== 30S ribosomal protein S3_ chloroplastic (LOC100194112) in Zea mays [B4FHH2] ==

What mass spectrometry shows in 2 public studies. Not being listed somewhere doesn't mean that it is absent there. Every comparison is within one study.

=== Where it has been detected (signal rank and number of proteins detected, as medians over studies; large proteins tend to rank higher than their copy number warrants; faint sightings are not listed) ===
- leaf | #950 of 1500 (1 study)
- root | #1200 of 2200 (1 study)

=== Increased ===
- PEG osmotic stress vs control in tolerant line, in leaves of popcorn maize seedlings of the osmotic-tolerant inbred line 1824-2: 4.2-fold (n=3)
- PEG osmotic stress vs control in sensitive line, in leaves of popcorn maize seedlings of the osmotic-sensitive inbred line 1877-3: 3.4-fold (n=3)
- PEG osmotic stress vs control in sensitive line, in roots of popcorn maize seedlings of the osmotic-sensitive inbred line 1877-3: quantified only in Sensitive PEG (n=3)